Danio rerio Transketolase (tkta)

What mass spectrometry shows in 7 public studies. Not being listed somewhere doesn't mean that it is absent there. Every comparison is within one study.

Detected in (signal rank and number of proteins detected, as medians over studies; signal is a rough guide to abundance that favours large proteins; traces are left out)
- eye — no. 47 of 1700 (2 studies)
- larva — no. 230 of 6000 (1 study)
- embryo — no. 1400 of 7700 (1 study)
- ventricle — no. 1600 of 5000 (1 study)
- atrium — no. 1700 of 5300 (1 study)
- sperm — no. 2000 of 4700 (1 study)

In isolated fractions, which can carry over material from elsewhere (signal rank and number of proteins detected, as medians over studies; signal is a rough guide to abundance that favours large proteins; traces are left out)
- retina photoreceptors, outer segments — no. 49 of 1000 (1 study)
- lens, cortex — no. 95 of 1600 (1 study)
- lens, nucleus — no. 140 of 1500 (1 study)